## Saccharomyces cerevisiae GOR1 (Glyoxylate reductase 1) [P53839]

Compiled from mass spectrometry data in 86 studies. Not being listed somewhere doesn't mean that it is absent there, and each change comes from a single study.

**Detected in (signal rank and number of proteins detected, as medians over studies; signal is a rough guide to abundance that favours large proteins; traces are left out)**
* colonies [no. 460 of 2500 (1 study)]
* cultured cells [no. 740 of 3000 (78 studies, middle half 520 to 1300)]
* meiotic cells [no. 720 of 2600 (1 study)]
* yeast bread (Triticum aestivum with Saccharomyces cerevisiae) [no. 540 of 1400 (1 study)]

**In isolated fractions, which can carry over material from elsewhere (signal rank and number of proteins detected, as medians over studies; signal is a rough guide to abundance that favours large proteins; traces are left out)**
* cultured cells, mitochondria [no. 930 of 4100 (1 study)]

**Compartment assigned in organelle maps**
* cytosol [yeast cells]

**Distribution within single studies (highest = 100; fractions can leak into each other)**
* fractions of cultured cells: whole 100, crude membranes 42, ER membranes, Rtn1 immunoisolation 22, carbonate-washed membranes 5
* fractions of cultured cells: 50 kDa filter retentate 100, 100 kDa filter retentate 71, 30 kDa filter retentate 28

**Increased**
* tunicamycin (4 h) vs untreated, in wild-type Saccharomyces cerevisiae cells grown in SCD medium: 4.1× (n=4)
* rpn4 deletion vs wild type, both untreated, in wild-type Saccharomyces cerevisiae cells grown in SCD medium: 1.9× (n=4)
* tunicamycin (4 h) vs untreated, in rpn4 deletion cells, in wild-type Saccharomyces cerevisiae cells grown in SCD medium: 2.4× (n=4)
* 37 °C for 30 min then recovery at 25 °C vs 25 °C, in soluble fraction of Saccharomyces cerevisiae cultures: 2.6× (n=3)
* heat stress 37 °C for 30 min vs 25 °C, both with bortezomib, in Saccharomyces cerevisiae cells in culture, treated with bortezomib: 3× (n=3)
* ups1Δ vs wild type, in Saccharomyces cerevisiae cells grown in synthetic complete glucose medium: 2× (n=4)
* 42 °C for 60 min vs 25 °C, wild type, in Saccharomyces cerevisiae cells: 5.8× (n=3)
* 37 °C for 60 min vs 25 °C, wild type, in Saccharomyces cerevisiae cells: 2.6× (n=3)
* 37 °C for 60 min vs 25 °C, Hsf1-depleted Msn2/4-deleted cells, in Saccharomyces cerevisiae cells: 3.6× (n=3)
* 42 °C for 30 min vs 25 °C, control strain, in Saccharomyces cerevisiae anchor-away strain cells: 3.4× (n=3)
* H2O2 (0.4 mM, 1 h) vs unstressed, eIF4G1-only strain, in Saccharomyces cerevisiae homogenic eIF4G1-only strain cells grown in SCD medium: 1.8× (n=4)
* heat stress (39 C) vs unstressed, in formaldehyde cross-linked total lysate (low-speed clarified) of Saccharomyces cerevisiae cells expressing Myc-tagged Tpk3: 2.4× (n=3)
* heat stress (39 C) vs unstressed, supernatant fraction, in high-speed sedimentation fractions of cross-linked lysate of Saccharomyces cerevisiae cells expressing Myc-tagged Tpk3: 2.2× (n=3)
* 2 h glycerol at 37°C vs glucose, wild type, in Saccharomyces cerevisiae BY4741 cells: 3.6× (n=4)
* desiccated and rehydrated soluble fraction vs total lysate, in clarified lysate of Saccharomyces cerevisiae BY4742 cells from log-phase culture: 1.8× (n=3)
* 8 mM DTT (2 h) vs untreated, in whole-cell homogenate of Saccharomyces cerevisiae (strain SSY122) cells grown in SCD medium: 1.9× (n=3)
* 2 ug/ml tunicamycin (3 h) vs untreated, in whole-cell homogenate of Saccharomyces cerevisiae (strain SSY122) cells grown in SCD medium: 3.1× (n=3)
* ethanol vs glucose as carbon source, wild type, in Saccharomyces cerevisiae cells: 3.4× (n=4)
* prior heat shock vs no heat shock, 1 h glucose starvation, in haploid Saccharomyces cerevisiae cells grown in SCD medium: 2.2× (n=4)
* prior heat shock vs no heat shock, 20 h glucose starvation, in haploid Saccharomyces cerevisiae cells grown in SCD medium: 2.3× (n=4)
* prior heat shock vs no heat shock, 1 h glucose starvation with antimycin A, in haploid Saccharomyces cerevisiae cells grown in SCD medium: 1.7× (n=4)
* prior heat shock vs no heat shock, 20 h glucose starvation with antimycin A, in haploid Saccharomyces cerevisiae cells grown in SCD medium: 1.7× (n=4)

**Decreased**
* 12 °C vs 30 °C, in Saccharomyces cerevisiae bioethanol strain Ethanol Red grown in anaerobic glucose-limited chemostats: 3.9× (n=3)
* Hsf1 depletion with Msn2/Msn4 deletion vs wild type, at 37 °C for 60 min, in Saccharomyces cerevisiae cells: 2.6× (n=3)
* Hsf1 depletion with Msn2/Msn4 deletion vs wild type, at 42 °C for 60 min, in Saccharomyces cerevisiae cells: 3.8× (n=3)
* Hsf1 depletion with Msn2/Msn4 deletion vs wild type, at 25 °C, in Saccharomyces cerevisiae cells: 2.7× (n=3)
* Hsf1 depletion with Msn2/Msn4 deletion vs control strain, at 37 °C for 30 min, in Saccharomyces cerevisiae anchor-away strain cells: 5.4× (n=3)
* Hsf1 depletion with Msn2/Msn4 deletion vs control strain, at 42 °C for 30 min, in Saccharomyces cerevisiae anchor-away strain cells: 5.7× (n=3)
* 2 h recovery vs YPE growth, wild type, in Saccharomyces cerevisiae cells: 2× (n=3)
* oleate vs glucose as carbon source, in whole cells of Saccharomyces cerevisiae strain BY4741: 1.9× (n=4)

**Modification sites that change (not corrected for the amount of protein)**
* S35 phosphorylation (P53839): rapamycin for 1 h vs untreated, in npr1 deletion cells, in Saccharomyces cerevisiae cells grown in synthetic dextrose complete medium: 2.2× higher (n=3)
* T31 phosphorylation (P53839): rapamycin for 1 h vs untreated, in npr1 deletion cells, in Saccharomyces cerevisiae cells grown in synthetic dextrose complete medium: 1.8× higher (n=3)